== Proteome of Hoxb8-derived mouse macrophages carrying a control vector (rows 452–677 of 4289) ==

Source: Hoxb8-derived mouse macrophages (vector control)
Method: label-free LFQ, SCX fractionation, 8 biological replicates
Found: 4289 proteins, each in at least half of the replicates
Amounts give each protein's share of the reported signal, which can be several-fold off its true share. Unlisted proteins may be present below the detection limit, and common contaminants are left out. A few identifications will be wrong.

452. Eif2s2	0.04%
453. Fau	0.04%
454. Ranbp1	0.039%
455. Myo1f	0.039%
456. Rpl39	0.039%
457. Etfb	0.039%
458. Rpl35a	0.039%
459. Slc37a2	0.039%
460. Rrbp1	0.039%
461. Rhog	0.039%
462. Acadl	0.039%
463. Park7	0.039%
464. Ufm1	0.039%
465. Atp5mf	0.039%
466. Tcp1	0.039%
467. Psma6	0.039%
468. Hnrnpl	0.038%
469. Vamp3	0.038%
470. Blmh	0.038%
471. Tecr	0.038%
472. Psma5	0.038%
473. Npm1	0.038%
474. Uap1l1	0.038%
475. Atp6v1d	0.037%
476. Echs1	0.037%
477. Tgm2	0.037%
478. Pak2	0.037%
479. Atp5pb	0.037%
480. Alcam	0.037%
481. Btf3	0.037%
482. Idh2	0.037%
483. Cacybp	0.037%
484. Arpc4	0.037%
485. Psme2	0.037%
486. Atp6v1h	0.037%
487. Tardbp	0.037%
488. Caprin1	0.037%
489. Ttn	0.037%
490. Dctn2	0.036%
491. Atp5pf	0.036%
492. Rpl28	0.036%
493. Uqcrb	0.036%
494. Hk3	0.036%
495. Hp1bp3	0.036%
496. Pnp	0.036%
497. Banf1	0.036%
498. Coro7	0.036%
499. Khdrbs1	0.036%
500. Cct7	0.036%
501. Rars1	0.036%
502. Rac2	0.035%
503. Mydgf	0.035%
504. Sars1	0.035%
505. Myo5a	0.035%
506. Ppt1	0.035%
507. Nudc	0.035%
508. Evl	0.035%
509. Blvrb	0.035%
510. Atp5f1c	0.035%
511. Bola2	0.034%
512. Gba1	0.034%
513. Gng5	0.034%
514. Pcbp1	0.034%
515. Tomm40	0.034%
516. Atic	0.034%
517. Bcap31	0.034%
518. Vdac3	0.034%
519. Pdhb	0.034%
520. Ddx5	0.034%
521. Rps27l	0.034%
522. Hars1	0.034%
523. Hmox2	0.034%
524. Snd1	0.034%
525. Dock2	0.033%
526. Mvp	0.033%
527. Serbp1	0.033%
528. Gigyf2	0.033%
529. Myof	0.033%
530. Septin7	0.033%
531. Acaa2	0.033%
532. Ptbp3	0.033%
533. Cct3	0.033%
534. Guk1	0.033%
535. Psmb1	0.033%
536. Polr2a	0.033%
537. Etf1	0.032%
538. Vps29	0.032%
539. Gcsh	0.032%
540. Fh	0.032%
541. Ptk2b	0.032%
542. Sacs	0.032%
543. Atp5mk	0.032%
544. Jpt1	0.032%
545. Ugp2	0.032%
546. Gsr	0.032%
547. Snx12	0.032%
548. Fkbp2	0.032%
549. Rap2b	0.032%
550. Hnrnpa1	0.032%
551. Rnf13	0.032%
552. Acads	0.032%
553. Fmnl1	0.031%
554. Qdpr	0.031%
555. Asns	0.031%
556. Evi2b	0.031%
557. Hsd17b12	0.031%
558. Phb1	0.031%
559. Rab10	0.031%
560. Tcirg1	0.031%
561. Snx1	0.031%
562. Vamp8	0.031%
563. Fnbp1	0.031%
564. Eral1	0.031%
565. Rbbp7	0.031%
566. Prkar1a	0.03%
567. Pls3	0.03%
568. Dlat	0.03%
569. Csf1	0.03%
570. Ugt1a7	0.03%
571. Acadm	0.03%
572. Nme1	0.03%
573. Rab8a	0.03%
574. Asph	0.03%
575. Atp5f1d	0.03%
576. Hyou1	0.03%
577. Txndc17	0.03%
578. Npc1	0.03%
579. Apobr	0.03%
580. Ssr1	0.03%
581. Hmgcl	0.03%
582. Sirpa	0.03%
583. Ndufv1	0.03%
584. Btk	0.03%
585. Fus	0.03%
586. Hsd17b11	0.03%
587. Stx12	0.03%
588. Cbx3	0.03%
589. Psmc6	0.03%
590. Ndufab1	0.03%
591. Vapa	0.03%
592. Acaa1a/Acaa1b	0.029%
593. Ipo5	0.029%
594. Gnaq	0.029%
595. Itgb1	0.029%
596. Sub1	0.029%
597. Psma4	0.029%
598. Dars1	0.029%
599. Casp1	0.029%
600. Usp14	0.029%
601. U2af2	0.029%
602. Scp2	0.029%
603. Sdha	0.029%
604. Cd47	0.029%
605. Ube2i	0.029%
606. Twf1	0.029%
607. Ube2n	0.029%
608. Aldoc	0.029%
609. Vcl	0.029%
610. Wasf2	0.028%
611. Twf2	0.028%
612. Ybx1	0.028%
613. Ctsc	0.028%
614. Man2b1	0.028%
615. Napg	0.028%
616. Xdh	0.028%
617. Dhx36	0.028%
618. Glod4	0.028%
619. Sdcbp	0.028%
620. Nqo2	0.028%
621. Glrx3	0.028%
622. Nampt	0.028%
623. Cyb5b	0.028%
624. Abhd5	0.028%
625. Ssb	0.028%
626. Chchd4	0.028%
627. Actr1a	0.028%
628. Atp5mg	0.028%
629. Ehd1	0.028%
630. Chmp4b	0.028%
631. Atp6v0c	0.028%
632. B2m	0.028%
633. Anxa6	0.027%
634. Tmpo	0.027%
635. Gsto1	0.027%
636. Bcat2	0.027%
637. Psma2	0.027%
638. Psmc3	0.027%
639. Atl3	0.027%
640. Prdx3	0.027%
641. Glo1	0.027%
642. Rnpep	0.027%
643. Psma1	0.027%
644. Cd44	0.027%
645. Arl8b	0.027%
646. Soat1	0.027%
647. Nars1	0.027%
648. Cyb5r1	0.027%
649. Txnl1	0.027%
650. Suclg1	0.027%
651. Ppp2cb	0.027%
652. Fasn	0.027%
653. Ppp1cb	0.027%
654. Dlst	0.027%
655. Calu	0.027%
656. Suclg2	0.027%
657. Plekho2	0.026%
658. Rap2c	0.026%
659. Pepd	0.026%
660. Map2k1	0.026%
661. Asl	0.026%
662. Phgdh	0.026%
663. Myl12a	0.026%
664. Dnajb11	0.026%
665. Sucla2	0.026%
666. Rad23b	0.026%
667. Rbmxl1	0.026%
668. Atp6v0a1	0.026%
669. Rpn2	0.026%
670. Gng12	0.026%
671. Ncf2	0.026%
672. Cnbp	0.026%
673. Sdhb	0.026%
674. Ahsa1	0.026%
675. Lgals3bp	0.025%
676. Shtn1	0.025%
677. Eprs1	0.025%